Title: cydA – Cytochrome d terminal oxidase, polypeptide subunit I in Klebsiella pneumoniae [A6T6F8]

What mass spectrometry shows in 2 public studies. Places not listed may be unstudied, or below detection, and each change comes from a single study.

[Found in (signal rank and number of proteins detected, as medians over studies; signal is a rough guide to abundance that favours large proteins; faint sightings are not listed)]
* cultured cells  rank 410 of 1900 (2 studies, 280 to 550)

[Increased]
* PaDBS1R1-sensitive Klebsiella pneumoniae grown in LB medium; PaDBS1R1 (5.8 µmol/L) vs untreated, in sensitive strain: 2.6-fold (n=3)

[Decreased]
* PaDBS1R1-resistant Klebsiella pneumoniae grown in LB medium vs PaDBS1R1-sensitive Klebsiella pneumoniae grown in LB medium; resistant vs sensitive strain, both grown with 5.8 µmol/L PaDBS1R1: 1.5-fold (n=3)